# Txndc2 Thioredoxin domain-containing protein 2, Mus musculus [Q6P902]

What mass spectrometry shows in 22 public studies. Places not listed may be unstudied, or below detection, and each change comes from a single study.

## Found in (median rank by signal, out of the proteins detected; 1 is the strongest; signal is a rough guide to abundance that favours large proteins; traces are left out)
• sperm — rank 430 of 4200 (3 studies, 410 to 960)
• testis — rank 440 of 4400 (7 studies, 360 to 2300)
• round spermatids — rank 2000 of 6100 (2 studies, 860 to 3200)
• oocytes — rank 1900 of 3800 (2 studies, 1100 to 2700)
• MII oocytes — rank 2200 of 4200 (2 studies, 1800 to 2600)
• full-grown oocytes — rank 2300 of 4200 (1 study)
• brown adipose tissue — rank 3400 of 7900 (1 study)
• mini-oocytes — rank 3900 of 6000 (1 study)

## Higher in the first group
• mouse EPP2 pancreatic cancer cells with doxycycline-induced Cas9 | Elp3 knockout vs control, both DMSO | 1.9-fold (n=5)
• oocytes isolated from mouse ovaries | postnatal day 10 vs day 5 | 2.3-fold (n=6)

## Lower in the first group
• oocyte-like cells (mini-oocytes) induced in culture from mouse embryonic stem cells vs fully grown oocytes collected from ovaries of mice | 4F mini-oocytes (day 21) vs in vivo fully grown oocytes | 3.2-fold (n=3)
• oocyte-like cells (mini-oocytes) induced in culture from mouse embryonic stem cells vs fully grown oocytes collected from ovaries of mice | 8F mini-oocytes (day 21) vs in vivo fully grown oocytes | 1.8-fold (n=3)
• testis of 11-month-old male mice | human aromatase overexpression (AROM+) vs wild type | 2.6-fold (n=3)
• testes of adult mice | Mov10l1 conditional knockout vs littermate control | 240-fold (n=5)
• testis of six-week-old male C57 mice | NHWD870 (4 mg/kg, 3 weeks) vs untreated | 2.2-fold (n=3)

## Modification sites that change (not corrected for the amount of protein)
• S236 phosphorylation (Q6P902): mouse Ba/F3 pro-B cells expressing JAK2 | JAK2 V617F vs wild-type JAK2, both untreated | 1.9-fold higher (n=4)